**paraflagellar rod component, putative (Tb927.6.4140) in Trypanosoma brucei [Tb927.6.4140:mRNA-p1]**

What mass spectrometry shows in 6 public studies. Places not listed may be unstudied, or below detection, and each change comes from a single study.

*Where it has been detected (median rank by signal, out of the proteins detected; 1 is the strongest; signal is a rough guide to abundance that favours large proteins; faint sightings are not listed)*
cultured cells	no. 110 of 3700 (4 studies, 38 to 1100)
bloodstream form	no. 220 of 3900 (1 study)

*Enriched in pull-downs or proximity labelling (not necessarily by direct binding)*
eYFP-MVP1 pull-down vs untagged parental control, Triton X-100 high salt [anti-GFP pull-downs from procyclic-form Trypanosoma brucei brucei cells]: 4x (n=3)